Proteome of mouse 8-cell embryos (rows 1–467 of 1403)

Mouse embryos at the 8-cell stage, around the time of compaction when blastomeres first flatten against each other and become polarized, were analysed whole by label-free mass spectrometry after zona pellucida removal.

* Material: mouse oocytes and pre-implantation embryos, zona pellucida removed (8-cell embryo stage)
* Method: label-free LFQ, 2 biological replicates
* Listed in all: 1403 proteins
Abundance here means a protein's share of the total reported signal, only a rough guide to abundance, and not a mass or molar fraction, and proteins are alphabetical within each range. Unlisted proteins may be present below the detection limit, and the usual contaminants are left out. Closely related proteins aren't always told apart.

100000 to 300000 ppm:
* Ldhb, L-lactate dehydrogenase B chain
* Padi6, Inactive protein-arginine deiminase type-6

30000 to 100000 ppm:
* Nlrp14, NACHT, LRR and PYD domains-containing protein 14
* Nlrp5, NACHT, LRR and PYD domains-containing protein 5
* Uchl1, Ubiquitin carboxyl-terminal hydrolase isozyme L1

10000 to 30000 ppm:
* Actg1, Actin, cytoplasmic 2
* Bpgm, Bisphosphoglycerate mutase
* Dnmt1, DNA (cytosine-5)-methyltransferase 1
* Eef1a1, Elongation factor 1-alpha 1
* Hspa8, Heat shock cognate 71 kDa protein
* Khdc3, KH domain-containing protein 3
* Nlrp4f, NACHT, LRR and PYD domains-containing protein 4F
* Ooep, Oocyte-expressed protein homolog
* Pkm, Pyruvate kinase PKM
* Prdx1, Peroxiredoxin-1
* Rps27a/Ubb/Ubc, Ubiquitin-ribosomal protein eS31 fusion protein
* Tle6, Transducin-like enhancer protein 6
* Tuba1c, Tubulin alpha-1C chain
* Uhrf1, E3 ubiquitin-protein ligase UHRF1
* Ywhaz, 14-3-3 protein zeta/delta

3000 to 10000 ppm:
* Akr1b1, Aldo-keto reductase family 1 member B1
* Aldh2, Aldehyde dehydrogenase, mitochondrial
* Anxa7, Annexin A7
* Cfl1, Cofilin-1
* Ckb, Creatine kinase B-type
* Cltc, Clathrin heavy chain 1
* Cul1, Cullin-1
* Ddb1, DNA damage-binding protein 1
* G6pdx, Glucose-6-phosphate 1-dehydrogenase X
* Gapdh, Glyceraldehyde-3-phosphate dehydrogenase
* Gdi2, Rab GDP dissociation inhibitor beta
* Hsp90aa1, Heat shock protein HSP 90-alpha
* Hsp90b1, Endoplasmin
* Hspa5, Endoplasmic reticulum chaperone BiP
* Hspd1, 60 kDa heat shock protein, mitochondrial
* Nlrp9b, NACHT, LRR and PYD domains-containing protein 9B
* Npm2, Nucleoplasmin-2
* Nudt5, ADP-sugar pyrophosphatase
* Pebp1, Phosphatidylethanolamine-binding protein 1
* Pecr, Peroxisomal trans-2-enoyl-CoA reductase
* Pla2g4c, Cytosolic phospholipase A2 gamma
* Ppia, Peptidyl-prolyl cis-trans isomerase A
* Prdx2, Peroxiredoxin-2
* Prdx4, Peroxiredoxin-4
* Rdx, Radixin
* Skp1, S-phase kinase-associated protein 1
* Sod1, Superoxide dismutase [Cu-Zn]
* Spin1, Spindlin-1
* Tubb4b, Tubulin beta-4B chain
* Ube2d3, Ubiquitin-conjugating enzyme E2 D3
* Ywhag, 14-3-3 protein gamma
* Zbed3, Zinc finger BED domain-containing protein 3

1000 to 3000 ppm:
* Aass, Alpha-aminoadipic semialdehyde synthase, mitochondrial
* Acat1, Acetyl-CoA acetyltransferase, mitochondrial
* Actn4, Alpha-actinin-4
* Akr1a1, Aldo-keto reductase family 1 member A1
* Aldh7a1, Alpha-aminoadipic semialdehyde dehydrogenase
* Aldh9a1, 4-trimethylaminobutyraldehyde dehydrogenase
* Aldoa, Fructose-bisphosphate aldolase A
* Apeh, Acylamino-acid-releasing enzyme
* Arhgdia, Rho GDP-dissociation inhibitor 1
* Atp5f1a, ATP synthase F(1) complex subunit alpha, mitochondrial
* Atp5f1b, ATP synthase F(1) complex catalytic subunit beta, mitochondrial
* Bcl2l10, Bcl-2-like protein 10
* Cand1, Cullin-associated NEDD8-dissociated protein 1
* Ccdc157, Coiled-coil domain-containing protein 157
* Cryl1, Lambda-crystallin homolog
* Dld, Dihydrolipoyl dehydrogenase, mitochondrial
* Ecpas, Proteasome adapter and scaffold protein ECM29
* Eef2, Elongation factor 2
* Eif4a1, Eukaryotic initiation factor 4A-I
* Eno1, Alpha-enolase
* Gdpd1, Lysophospholipase D GDPD1
* Ggct, Gamma-glutamylcyclotransferase
* Gsta4, Glutathione S-transferase A4
* Gstm5, Glutathione S-transferase Mu 5
* Gyg1, Glycogenin-1
* H4c1, Histone H4
* Hist1h2af/H2ac12/H2ac15/…, Histone H2A type 1-F
* Hist1h2bp/H2bc12/H2bc3/…, Histone H2B type 1-P
* Hsp90ab1, Heat shock protein HSP 90-beta
* Hspa4, Heat shock 70 kDa protein 4
* Hspe1, 10 kDa heat shock protein, mitochondrial
* Hsph1, Heat shock protein 105 kDa
* Kpnb1, Importin subunit beta-1
* Lcp1, Plastin-2
* Marchf5, E3 ubiquitin-protein ligase MARCHF5
* Mdh2, Malate dehydrogenase, mitochondrial
* Mtmr14, Phosphatidylinositol-3,5-bisphosphate 3-phosphatase MTMR14
* Mvp, Major vault protein
* Myh9, Myosin-9
* Nipsnap2, Protein NipSnap homolog 2
* Nlrp4a, NACHT, LRR and PYD domains-containing protein 4A
* Nlrp4b, NACHT, LRR and PYD domains-containing protein 4B
* Nsf, Vesicle-fusing ATPase
* Oas1c, Inactive 2'-5' oligoadenylate synthetase 1C
* Oas1d, Inactive 2'-5'-oligoadenylate synthase 1D
* Ogdh, 2-oxoglutarate dehydrogenase complex component E1
* Paox, Peroxisomal N(1)-acetyl-spermine/spermidine oxidase
* Pdcd6ip, Programmed cell death 6-interacting protein
* Pdia3, Protein disulfide-isomerase A3
* Pfn1, Profilin-1
* Plaa, Phospholipase A-2-activating protein
* Prdx5, Peroxiredoxin-5, mitochondrial
* Rab14, Ras-related protein Rab-14
* Rab1a, Ras-related protein Rab-1A
* Rab6a/Rab6b, Ras-related protein Rab-6A
* Ran, GTP-binding nuclear protein Ran
* Slc25a5, ADP/ATP translocase 2
* Stip1, Stress-induced-phosphoprotein 1
* Tubb2a, Tubulin beta-2A chain
* Uba1, Ubiquitin-like modifier-activating enzyme 1
* Vcp, Transitional endoplasmic reticulum ATPase
* Vdac3, Non-selective voltage-gated ion channel VDAC3
* Ywhae, 14-3-3 protein epsilon
* Ywhaq, 14-3-3 protein theta

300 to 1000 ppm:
* Acox3, Peroxisomal acyl-coenzyme A oxidase 3
* Acp1, Low molecular weight phosphotyrosine protein phosphatase
* Adss2, Adenylosuccinate synthetase isozyme 2
* Afg3l2, Mitochondrial inner membrane m-AAA protease component AFG3L2
* Ahsa1, Activator of 90 kDa heat shock protein ATPase homolog 1
* Ak2, Adenylate kinase 2, mitochondrial
* Ak4, Adenylate kinase 4, mitochondrial
* Akr7a2, Aflatoxin B1 aldehyde reductase member 2
* Anxa6, Annexin A6
* Ap1b1, AP-1 complex subunit beta-1
* Arf1/Arf3/Arf2, ADP-ribosylation factor 1
* Arg2, Arginase-2, mitochondrial
* Arpc4, Actin-related protein 2/3 complex subunit 4
* Atp5po, ATP synthase peripheral stalk subunit OSCP, mitochondrial
* Atp6v1a, V-type proton ATPase catalytic subunit A
* Calm3/Calm2/Calm1/…, Calmodulin-3
* Calr, Calreticulin
* Canx, Calnexin
* Cct2, T-complex protein 1 subunit beta
* Cct3, T-complex protein 1 subunit gamma
* Cct4, T-complex protein 1 subunit delta
* Cct5, T-complex protein 1 subunit epsilon
* Cct6a, T-complex protein 1 subunit zeta
* Cct7, T-complex protein 1 subunit eta
* Cct8, T-complex protein 1 subunit theta
* Cfl2, Cofilin-2
* Cisd1, CDGSH iron-sulfur domain-containing protein 1
* Copa, Coatomer subunit alpha
* Copb1, Coatomer subunit beta
* Copb2, Coatomer subunit beta'
* Cops4, COP9 signalosome complex subunit 4
* Cops7a, COP9 signalosome complex subunit 7a
* Cox4i1, Cytochrome c oxidase subunit 4 isoform 1, mitochondrial
* Cs, Citrate synthase, mitochondrial
* Ctps1, CTP synthase 1
* Cul4b, Cullin-4B
* Cycs, Cytochrome c, somatic
* Dcakd, Dephospho-CoA kinase domain-containing protein
* Ddt, D-dopachrome decarboxylase
* Ddx19a, ATP-dependent RNA helicase DDX19A
* Ddx3x/D1Pas1, ATP-dependent RNA helicase DDX3X
* Dlat, Dihydrolipoyllysine-residue acetyltransferase component of pyruvate dehydrogenase complex, mitochondrial
* Dlst, Dihydrolipoyllysine-residue succinyltransferase component of 2-oxoglutarate dehydrogenase complex, mitochondrial
* Dnaja2, DnaJ homolog subfamily A member 2
* Dnm1l, Dynamin-1-like protein
* Dppa5a, Developmental pluripotency-associated protein 5A
* Dstn, Destrin
* Dync1h1, Cytoplasmic dynein 1 heavy chain 1
* Dynll2, Dynein light chain 2, cytoplasmic
* Echs1, Enoyl-CoA hydratase, mitochondrial
* Eea1, Early endosome antigen 1
* Eef1d, Elongation factor 1-delta
* Eef1g, Elongation factor 1-gamma
* Eif5a, Eukaryotic translation initiation factor 5A-1
* Elob, Elongin-B
* Eloc, Elongin-C
* Ezhip, EZH inhibitory protein
* Fabp5, Fatty acid-binding protein 5
* Fahd2a, Oxaloacetate tautomerase Fahd2a, mitochondrial
* Fbxw15, F-box/WD repeat-containing protein 15
* Fh, Fumarate hydratase, mitochondrial
* Flnb, Filamin-B
* Gatd3, Glutamine amidotransferase-like class 1 domain-containing protein 3, mitochondrial
* Gda, Guanine deaminase
* Glrx, Glutaredoxin-1
* Gmds, GDP-mannose 4,6 dehydratase
* Gnpda2, Glucosamine-6-phosphate deaminase 2
* Gpi, Glucose-6-phosphate isomerase
* Gps1, COP9 signalosome complex subunit 1
* Gstp1/Gstp2, Glutathione S-transferase P 1
* Hadha, Trifunctional enzyme subunit alpha, mitochondrial
* Hsd17b10, 3-hydroxyacyl-CoA dehydrogenase type-2
* Hsd17b4, Peroxisomal multifunctional enzyme type 2
* Hspa9, Stress-70 protein, mitochondrial
* Idh3a, Isocitrate dehydrogenase [NAD] subunit alpha, mitochondrial
* Immt, MICOS complex subunit Mic60
* Impdh2, Inosine-5'-monophosphate dehydrogenase 2
* Ipo5, Importin-5
* Kbtbd8, Kelch repeat and BTB domain-containing protein 8
* Kpna2, Importin subunit alpha-1
* Ldhc, L-lactate dehydrogenase C chain
* Lonp1, Lon protease homolog, mitochondrial
* Mdh1, Malate dehydrogenase, cytoplasmic
* Mecr, Enoyl-[acyl-carrier-protein] reductase, mitochondrial
* Mgst3, Glutathione S-transferase 3, mitochondrial
* Mif, Macrophage migration inhibitory factor
* Miox, Inositol oxygenase
* Mthfd1, C-1-tetrahydrofolate synthase, cytoplasmic
* Myh11, Myosin-11
* Myl6, Myosin light polypeptide 6
* Nap1l4, Nucleosome assembly protein 1-like 4
* Ncl, Nucleolin
* Nlrp9a, NACHT, LRR and PYD domains-containing protein 9A
* Nsfl1c, NSFL1 cofactor p47
* Nudc, Nuclear migration protein nudC
* Otub1, Ubiquitin thioesterase OTUB1
* P4hb, Protein disulfide-isomerase
* Pabpc1, Polyadenylate-binding protein 1
* Pafah1b1, Platelet-activating factor acetylhydrolase IB subunit beta
* Park7, Parkinson disease protein 7 homolog
* Pcna, Proliferating cell nuclear antigen
* Pdcd5, Programmed cell death protein 5
* Pdia6, Protein disulfide-isomerase A6
* Pgk1, Phosphoglycerate kinase 1
* Pgs1, CDP-diacylglycerol--glycerol-3-phosphate 3-phosphatidyltransferase, mitochondrial
* Phb1, Prohibitin 1
* Phb2, Prohibitin-2
* Pls1, Plastin-1
* Polr2g, DNA-directed RNA polymerase II subunit RPB7
* Ppib, Peptidyl-prolyl cis-trans isomerase B
* Psma6, Proteasome subunit alpha type-6
* Psmd5, 26S proteasome non-ATPase regulatory subunit 5
* Qdpr, Dihydropteridine reductase
* Rab11b/Rab11a, Ras-related protein Rab-11B
* Rab21, Ras-related protein Rab-21
* Rab2a, Ras-related protein Rab-2A
* Rab3d, Ras-related protein Rab-3D
* Rab5c, Ras-related protein Rab-5C
* Rab7a, Ras-related protein Rab-7a
* Rars1, Arginine--tRNA ligase, cytoplasmic
* Rnf114, E3 ubiquitin-protein ligase RNF114
* Rps19, Small ribosomal subunit protein eS19
* Rufy1, RUN and FYVE domain-containing protein 1
* Slc25a3, Solute carrier family 25 member 3
* Slc25a31, ADP/ATP translocase 4
* St13, Hsc70-interacting protein
* Sugt1, Protein SGT1 homolog
* Tbc1d15, TBC1 domain family member 15
* Tcp1, T-complex protein 1 subunit alpha
* Thop1, Thimet oligopeptidase
* Tkt, Transketolase
* Tmem14c, Transmembrane protein 14C
* Tomm34, Mitochondrial import receptor subunit TOM34
* Tpi1, Triosephosphate isomerase
* Tpt1, Translationally-controlled tumor protein
* Tuba3a, Tubulin alpha-3 chain
* Tuba4a, Tubulin alpha-4A chain
* Tubb5, Tubulin beta-5 chain
* Tubb6, Tubulin beta-6 chain
* Txnrd1, Thioredoxin reductase 1, cytoplasmic
* Uba6, Ubiquitin-like modifier-activating enzyme 6
* Ube2k, Ubiquitin-conjugating enzyme E2 K
* Ube2m, NEDD8-conjugating enzyme Ubc12
* Uchl3/Uchl4, Ubiquitin carboxyl-terminal hydrolase isozyme L3
* Uqcrc2, Cytochrome b-c1 complex subunit 2, mitochondrial
* Usp9x, Ubiquitin carboxyl-terminal hydrolase 9X
* Vamp7, Vesicle-associated membrane protein 7
* Vapa, Vesicle-associated membrane protein-associated protein A
* Wdr1, WD repeat-containing protein 1
* Ywhab, 14-3-3 protein beta/alpha
* Ywhah, 14-3-3 protein eta

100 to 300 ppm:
* Acsl1, Long-chain-fatty-acid--CoA ligase 1
* Acta1/Actc1/Actg2/…, Actin, alpha skeletal muscle
* Actr3, Actin-related protein 3
* Ada, Adenosine deaminase
* Adh5, Alcohol dehydrogenase class-3
* Adprh, ADP-ribosylhydrolase ARH1
* Ahcy, Adenosylhomocysteinase
* Aifm1, Apoptosis-inducing factor 1, mitochondrial
* Akap12, A-kinase anchor protein 12
* Aldh4a1, Delta-1-pyrroline-5-carboxylate dehydrogenase, mitochondrial
* Alpg, Alkaline phosphatase, germ cell type
* Apoo, MICOS complex subunit Mic26
* Arcn1, Coatomer subunit delta
* Arl8b, ADP-ribosylation factor-like protein 8B
* Astl, Astacin-like metalloendopeptidase
* Atg16l1, Autophagy-related protein 16-1
* Atg5, Autophagy protein 5
* Atl1, Atlastin-1
* Atp2a2, Sarcoplasmic/endoplasmic reticulum calcium ATPase 2
* Atp5f1c, ATP synthase F(1) complex subunit gamma, mitochondrial
* Atp5pb, ATP synthase peripheral stalk subunit b, mitochondrial
* Atp6v1b2, V-type proton ATPase subunit B, brain isoform
* Atp6v1g1, V-type proton ATPase subunit G 1
* Bub1b, Mitotic checkpoint serine/threonine-protein kinase BUB1 beta
* Cap1, Adenylyl cyclase-associated protein 1
* Carhsp1, Calcium-regulated heat stable protein 1
* Ccdc6, Coiled-coil domain-containing protein 6
* Cdk1, Cyclin-dependent kinase 1
* Chchd3, MICOS complex subunit Mic19
* Ckap5, Cytoskeleton-associated protein 5
* Copg1, Coatomer subunit gamma-1
* Cops2, COP9 signalosome complex subunit 2
* Cops3, COP9 signalosome complex subunit 3
* Cops5, COP9 signalosome complex subunit 5
* Cops6, COP9 signalosome complex subunit 6
* Cops8, COP9 signalosome complex subunit 8
* Copz1, Coatomer subunit zeta-1
* Coro1c, Coronin-1C
* Cox5a, Cytochrome c oxidase subunit 5A, mitochondrial
* Cpt2, Carnitine O-palmitoyltransferase 2, mitochondrial
* Crym, Ketimine reductase mu-crystallin
* Cse1l, Exportin-2
* Cyb5a, Cytochrome b5
* Cyb5r3, NADH-cytochrome b5 reductase 3
* Daglb, Diacylglycerol lipase-beta
* Ddost, Dolichyl-diphosphooligosaccharide--protein glycosyltransferase 48 kDa subunit
* Diaph1, Protein diaphanous homolog 1
* Dnaja1, DnaJ homolog subfamily A member 1
* Dnaja4, DnaJ homolog subfamily A member 4
* Dnajc7, DnaJ homolog subfamily C member 7
* Edc4, Enhancer of mRNA-decapping protein 4
* Eif2s1, Eukaryotic translation initiation factor 2 subunit 1
* Eif2s3x/Eif2s3y, Eukaryotic translation initiation factor 2 subunit 3, X-linked
* Eif4e3, Eukaryotic translation initiation factor 4E type 3
* Eprs1, Bifunctional glutamate/proline--tRNA ligase
* Etfb, Electron transfer flavoprotein subunit beta
* Fam151a, Protein FAM151A
* Fbp1, Fructose-1,6-bisphosphatase 1
* Fkbp4, Peptidyl-prolyl cis-trans isomerase FKBP4
* Galm, Galactose mutarotase
* Gars1, Glycine--tRNA ligase
* Gbe1, 1,4-alpha-glucan-branching enzyme
* Gcsh, Glycine cleavage system H protein, mitochondrial
* Get3, ATPase GET3
* Glmn, Glomulin
* Glrx3, Glutaredoxin-3
* Glrx5, Glutaredoxin-related protein 5, mitochondrial
* Gpd1l, Glycerol-3-phosphate dehydrogenase 1-like protein
* Gstt2, Glutathione S-transferase theta-2
* Gys1, Glycogen [starch] synthase, muscle
* H3c2/H3c1, Histone H3.2
* Hadhb, Trifunctional enzyme subunit beta, mitochondrial
* Hint1, Adenosine 5'-monophosphoramidase HINT1
* Hnrnpa1, Heterogeneous nuclear ribonucleoprotein A1
* Hnrnpa2b1, Heterogeneous nuclear ribonucleoproteins A2/B1
* Hnrnpa3, Heterogeneous nuclear ribonucleoprotein A3
* Hprt1, Hypoxanthine-guanine phosphoribosyltransferase
* Hspa4l, Heat shock 70 kDa protein 4L
* Iars1, Isoleucine--tRNA ligase, cytoplasmic
* Idh1, Isocitrate dehydrogenase [NADP] cytoplasmic
* Isyna1, Inositol-3-phosphate synthase 1
* Lrrc47, Leucine-rich repeat-containing protein 47
* Map4, Microtubule-associated protein 4
* Mtpn, Myotrophin
* Myo5b, Unconventional myosin-Vb
* Naa50, N-alpha-acetyltransferase 50
* Naca, Nascent polypeptide-associated complex subunit alpha
* Nasp, Nuclear autoantigenic sperm protein
* Naxe, NAD(P)H-hydrate epimerase
* Ndufa4, Cytochrome c oxidase subunit NDUFA4
* Nexn, Nexilin
* Nipsnap1, Protein NipSnap homolog 1
* Nlrp4e, NACHT, LRR and PYD domains-containing protein 4E
* Nme1, Nucleoside diphosphate kinase A
* Npm1, Nucleophosmin
* Nutf2, Nuclear transport factor 2
* Oog1, Oogenesin-1
* Pa2g4, Proliferation-associated protein 2G4
* Pacsin2, Protein kinase C and casein kinase substrate in neurons protein 2
* Pafah1b3, Platelet-activating factor acetylhydrolase IB subunit alpha1
* Pc, Pyruvate carboxylase, mitochondrial
* Pcbp1, Poly(rC)-binding protein 1
* Pdhb, Pyruvate dehydrogenase E1 component subunit beta, mitochondrial
* Pdia4, Protein disulfide-isomerase A4
* Pdxk, Pyridoxal kinase
* Pdzk1, Na(+)/H(+) exchange regulatory cofactor NHE-RF3
* Pfdn1, Prefoldin subunit 1
* Pfdn2, Prefoldin subunit 2
* Pgam1, Phosphoglycerate mutase 1
* Pitrm1, Presequence protease, mitochondrial
* Ppa1, Inorganic pyrophosphatase
* Ppp1ca, Serine/threonine-protein phosphatase PP1-alpha catalytic subunit
* Ppp2r1a, Serine/threonine-protein phosphatase 2A 65 kDa regulatory subunit A alpha isoform
* Prdx3, Thioredoxin-dependent peroxide reductase, mitochondrial
* Prune1, Exopolyphosphatase PRUNE1
* Psma3, Proteasome subunit alpha type-3
* Psma4, Proteasome subunit alpha type-4
* Psma7, Proteasome subunit alpha type-7
* Psmb5, Proteasome subunit beta type-5
* Psmb6, Proteasome subunit beta type-6
* Psmd11, 26S proteasome non-ATPase regulatory subunit 11
* Psmd2, 26S proteasome non-ATPase regulatory subunit 2
* Psmd3, 26S proteasome non-ATPase regulatory subunit 3
* Psmd9, 26S proteasome non-ATPase regulatory subunit 9
* Pycr3, Pyrroline-5-carboxylate reductase 3
* Qars1, Glutamine--tRNA ligase
* Rab1b, Ras-related protein Rab-1B
* Rab3gap1, Rab3 GTPase-activating protein catalytic subunit
* Rab3gap2, Rab3 GTPase-activating protein non-catalytic subunit
* Rab4a, Ras-related protein Rab-4A
* Rac1/Rac2/Rac3, Ras-related C3 botulinum toxin substrate 1
* Rack1, Small ribosomal subunit protein RACK1
* Rad23b, UV excision repair protein RAD23 homolog B
* Ranbp1, Ran-specific GTPase-activating protein
* Rbx1, E3 ubiquitin-protein ligase RBX1
* Rgn, Regucalcin
* Rhoa/Rhoc, Transforming protein RhoA
* Rhot1, Mitochondrial Rho GTPase 1
* Rhpn2, Rhophilin-2
* Rpe, Ribulose-phosphate 3-epimerase
* Rpl10a, Large ribosomal subunit protein uL1
* Rpl11, Large ribosomal subunit protein uL5
* Rpl12, Large ribosomal subunit protein uL11
* Rpl30, Large ribosomal subunit protein eL30
* Rplp0, Large ribosomal subunit protein uL10
* Rplp2, Large ribosomal subunit protein P2
* Rpn1, Dolichyl-diphosphooligosaccharide--protein glycosyltransferase subunit 1
* Rpn2, Dolichyl-diphosphooligosaccharide--protein glycosyltransferase subunit 2
* Rps11, Small ribosomal subunit protein uS17
* Rps12, Small ribosomal subunit protein eS12
* Rps13, Small ribosomal subunit protein uS15
* Rps15a, Small ribosomal subunit protein uS8
* Rps16, Small ribosomal subunit protein uS9
* Rps18, Small ribosomal subunit protein uS13
* Rps20, Small ribosomal subunit protein uS10
* Rps25, Small ribosomal subunit protein eS25
* Rps3, Small ribosomal subunit protein uS3
* Rps4x, Small ribosomal subunit protein eS4
* Rps7, Small ribosomal subunit protein eS7
* Rps8, Small ribosomal subunit protein eS8
* Rpsa, Small ribosomal subunit protein uS2
* Sdha, Succinate dehydrogenase [ubiquinone] flavoprotein subunit, mitochondrial
* Sec22b, Vesicle-trafficking protein SEC22b
* Sfn, 14-3-3 protein sigma
* Slc25a15, Mitochondrial ornithine transporter 1
* Slc25a4, ADP/ATP translocase 1
* Snx12, Sorting nexin-12
* Spr, Sepiapterin reductase
* Stoml2, Stomatin-like protein 2, mitochondrial
* Sub1, Activated RNA polymerase II transcriptional coactivator p15
* Tacc3, Transforming acidic coiled-coil-containing protein 3
* Tbca, Tubulin-specific chaperone A
* Tcl1a, T-cell leukemia/lymphoma protein 1A
* Tigar, Fructose-2,6-bisphosphatase TIGAR
* Tmed10, Transmembrane emp24 domain-containing protein 10
* Tmed9, Transmembrane emp24 domain-containing protein 9
* Tpd52, Tumor protein D52
* Tpmt, Thiopurine S-methyltransferase
* Trim28, Transcription intermediary factor 1-beta
* Trim43b, Tripartite motif-containing protein 43B
* Ttc9c, Tetratricopeptide repeat protein 9C
* Tubb2b, Tubulin beta-2B chain
* Tubb3, Tubulin beta-3 chain
* Tufm, Elongation factor Tu, mitochondrial
* Txndc5, Thioredoxin domain-containing protein 5
* Ube2g1, Ubiquitin-conjugating enzyme E2 G1
* Ube2n, Ubiquitin-conjugating enzyme E2 N
* Ubqln1, Ubiquilin-1
* Ubr4, E3 ubiquitin-protein ligase UBR4
* Upp1, Uridine phosphorylase 1
* Uqcrc1, Cytochrome b-c1 complex subunit 1, mitochondrial
* Uso1, General vesicular transport factor p115
* Usp15, Ubiquitin carboxyl-terminal hydrolase 15
* Usp5, Ubiquitin carboxyl-terminal hydrolase 5
* Vamp3/Vamp2, Vesicle-associated membrane protein 3
* Vdac1, Non-selective voltage-gated ion channel VDAC1
* Vdac2, Non-selective voltage-gated ion channel VDAC2
* Xpo1, Exportin-1
* Xpo7, Exportin-7
* Zp2, Zona pellucida sperm-binding protein 2

Maternally stored proteins such as Padi6, Nlrp14, Nlrp5, Tle6 and Ooep still make up much of the top of the list. Glycolytic and redox enzymes (Ldhb, Pkm, Gapdh, G6pdx, peroxiredoxins) are also prominent.